Title: Gallus gallus Uncharacterized protein (TMEM259)

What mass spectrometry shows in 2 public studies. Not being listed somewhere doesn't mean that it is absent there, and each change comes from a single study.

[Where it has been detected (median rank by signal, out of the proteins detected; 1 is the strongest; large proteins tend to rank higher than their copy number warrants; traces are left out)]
• DT40 cells: rank 3400 of 6100 (1 study)

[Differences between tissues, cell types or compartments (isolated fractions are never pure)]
• migrasomes (collagen) vs cell body — Gallus gallus embryo cells — 2.7x higher (n=3)
• migrasomes (trypsin) vs cell body — Gallus gallus embryo cells — 2.4x higher (n=2)